== mnmG, tRNA uridine 5-carboxymethylaminomethyl modification enzyme MnmG in Clostridioides difficile ==

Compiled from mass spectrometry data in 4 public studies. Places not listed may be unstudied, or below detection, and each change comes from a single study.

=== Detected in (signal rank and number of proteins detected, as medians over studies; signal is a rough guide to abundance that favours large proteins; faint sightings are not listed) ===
• spores [no. 250 of 1100 (1 study)]
• cultured cells (Clostridioides difficile with Agathobacter rectalis) [no. 310 of 1700 (1 study)]
• cultured cells [no. 540 of 1700 (2 studies, 500 to 570)]

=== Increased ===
• Clostridioides difficile 630 grown anaerobically in mGAM medium | co-culture with Agathobacter rectalis vs mono-culture | 1.7-fold (n=4)
• spores of Clostridioides difficile 630 vs vegetative cells of Clostridioides difficile 630 grown in culture | spores vs vegetative cells | 1.8-fold (n=3)